Arabidopsis thaliana HCC1 Protein SCO1 homolog 1, mitochondrial

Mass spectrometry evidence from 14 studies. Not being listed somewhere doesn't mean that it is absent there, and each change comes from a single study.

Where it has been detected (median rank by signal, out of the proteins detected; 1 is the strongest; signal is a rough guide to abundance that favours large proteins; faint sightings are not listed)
  cell suspension culture; no. 2100 of 4800 (1 study)
  mature pollen; no. 1900 of 3700 (1 study)
  cultured cells; no. 2400 of 5100 (2 studies, 1600 to 3200)
  leaf; no. 2500 of 4300 (1 study)
  whole plant; no. 3400 of 6500 (3 studies, 2900 to 4400)
  seedling; no. 3500 of 5800 (2 studies, 2300 to 4700)
  seed; no. 4700 of 7800 (1 study)

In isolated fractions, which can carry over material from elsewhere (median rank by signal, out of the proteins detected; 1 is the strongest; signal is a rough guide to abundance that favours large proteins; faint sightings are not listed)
  root, plasma membrane; no. 1000 of 4800 (1 study)

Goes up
  ciaf1-1 mutant vs wild type Col-0 [leaves of mature rosette of Arabidopsis thaliana]: 1.4× (n=2)
  pNHP1 line vs wild type [leaves of 28-day-old Arabidopsis thaliana plants]: quantified only in pNHP1 (n=3)
  pNHP2 line vs wild type [leaves of 28-day-old Arabidopsis thaliana plants]: quantified only in pNHP2 (n=3)